== Saccharomyces cerevisiae DHH1 – ATP-dependent RNA helicase DHH1 ==

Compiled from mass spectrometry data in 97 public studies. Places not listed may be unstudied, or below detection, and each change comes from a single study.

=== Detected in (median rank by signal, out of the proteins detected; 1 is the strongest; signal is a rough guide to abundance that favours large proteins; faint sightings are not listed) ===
cultured cells  #590 of 3000 (83 studies, middle half 440 to 820)
meiotic cells  #620 of 2600 (1 study)
colonies  #1000 of 2500 (1 study)

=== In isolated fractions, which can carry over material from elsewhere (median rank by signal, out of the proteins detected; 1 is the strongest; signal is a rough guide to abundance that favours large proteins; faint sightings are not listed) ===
cultured cells, crude membranes  #360 of 3500 (1 study)
cultured cells, insoluble fraction  #510 of 3000 (2 studies, 420 to 590)
cultured cells, 78,000 g pellet  #500 of 2800 (1 study)
cultured cells, mitochondria  #530 of 3000 (1 study)
cultured cells, carbonate-washed membranes  #540 of 2900 (1 study)
cultured cells, 1,000 g pellet  #680 of 3900 (1 study)
cultured cells, nucleus  #650 of 3400 (1 study)
cultured cells, 12,000 g pellet  #690 of 3600 (1 study)
cultured cells, 24,000 g pellet  #690 of 3400 (1 study)
cultured cells, 3,000 g pellet  #740 of 3900 (1 study)
cultured cells, chromatin  #790 of 4300 (2 studies, 640 to 940)
cultured cells, 6,000 g pellet  #780 of 4000 (1 study)
cultured cells, ER membranes, Rtn1 immunoisolation  #600 of 2300 (1 study)
cultured cells, ER membranes, Elo3 immunoisolation  #590 of 2100 (1 study)
cultured cells, soluble fraction  #600 of 2100 (3 studies, 520 to 740)

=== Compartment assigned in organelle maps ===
cytosol  yeast cells
nucleus (UniProt gives cytoplasm and p-body)  yeast cells

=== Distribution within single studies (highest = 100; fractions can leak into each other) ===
fractions of cultured cells: crude membranes 100, whole 89, carbonate-washed membranes 81, ER membranes, Rtn1 immunoisolation 32
fractions of cultured cells: 1,000 g pellet 100, 3,000 g pellet 93, 6,000 g pellet 79, 12,000 g pellet 71, down to cytosol 27

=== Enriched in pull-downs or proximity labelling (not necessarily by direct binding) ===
GFP-Sgt1 pull-down vs GFP alone, at 30 °C — anti-GFP pull-downs from Saccharomyces cerevisiae cells expressing GFP or GFP-Sgt1 — 2.3-fold (n=4)
Dhh1-TAP pull-down vs total extract — TAP-tag purifications from Saccharomyces cerevisiae cells vs total protein extract of Saccharomyces cerevisiae cells — 3500-fold (n=3)
Lsm1-TAP pull-down vs total extract — TAP-tag purifications from Saccharomyces cerevisiae cells vs total protein extract of Saccharomyces cerevisiae cells — 720-fold (n=3)
Lsm7-TAP pull-down vs total extract — TAP-tag purifications from Saccharomyces cerevisiae cells vs total protein extract of Saccharomyces cerevisiae cells — 310-fold (n=3)
Pat1-TAP pull-down vs total extract — TAP-tag purifications from Saccharomyces cerevisiae cells vs total protein extract of Saccharomyces cerevisiae cells — 530-fold (n=3)
wild-type uS5-FTP pull-down vs FTP alone — FTP affinity purifications from Saccharomyces cerevisiae cells — quantified only in uS5 wild type (n=4)

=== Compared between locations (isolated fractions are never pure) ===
pellet vs supernatant fraction, unstressed — high-speed sedimentation fractions of cross-linked lysate of Saccharomyces cerevisiae cells expressing Myc-tagged Tpk3 — 1.8-fold higher (n=3)

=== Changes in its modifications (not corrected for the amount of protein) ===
S14 phosphorylation (P39517): 8 days of starvation vs exponential growth, both untreated — Saccharomyces cerevisiae cells grown in SD medium — 1.7-fold higher (n=3)
S14 phosphorylation (P39517): nitrogen starvation vs exponential growth, wild type — Saccharomyces cerevisiae wild-type cells grown in synthetic dextrose complete medium — 1.6-fold higher (n=6)
S14 phosphorylation (P39517): starvation vs exponential growth — Saccharomyces cerevisiae BY4741 cells — 3.1-fold higher (n=2)
S3 phosphorylation (P39517): nitrogen starvation vs exponential growth, wild type — Saccharomyces cerevisiae wild-type cells grown in synthetic dextrose complete medium — 2-fold lower (n=6)
T10 phosphorylation (P39517): 8 days of starvation vs exponential growth, both untreated — Saccharomyces cerevisiae cells grown in SD medium — 2.3-fold higher (n=3)
T10 phosphorylation (P39517): nitrogen starvation vs exponential growth, wild type — Saccharomyces cerevisiae wild-type cells grown in synthetic dextrose complete medium — 1.6-fold higher (n=6)